At2g46900 (Expressed protein) in Arabidopsis thaliana

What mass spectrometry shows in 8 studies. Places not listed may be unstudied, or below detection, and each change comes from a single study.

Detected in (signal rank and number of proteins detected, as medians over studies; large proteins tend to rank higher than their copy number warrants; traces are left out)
- cell suspension culture  rank 1400 of 4800 (1 study)
- cultured cells  rank 1600 of 3500 (1 study)
- mature pollen  rank 2300 of 3700 (1 study)
- seedling  rank 3400 of 6000 (2 studies, 2500 to 4200)
- seed  rank 5200 of 7800 (1 study)
- whole plant  rank 6300 of 10000 (1 study)

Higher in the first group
- nitrogen starvation vs control with nitrogen, in atg7 knockout, in Arabidopsis thaliana plants: 1.6-fold (n=4)

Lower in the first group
- light-grown vs dark-grown, in Arabidopsis thaliana cell suspension cultures: 1.6-fold (n=4)